== PA 40:1 ==

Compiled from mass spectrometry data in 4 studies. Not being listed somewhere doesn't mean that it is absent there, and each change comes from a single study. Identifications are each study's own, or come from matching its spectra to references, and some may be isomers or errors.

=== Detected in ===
- sciatic nerve (Mus musculus) — 1 study
- liver (Mus musculus) — 1 study
- Neuro2A cells (Mus musculus) — 1 study

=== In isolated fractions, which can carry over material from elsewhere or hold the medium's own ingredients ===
- RAW264.7 cells, plasma membrane (Mus musculus) — 1 study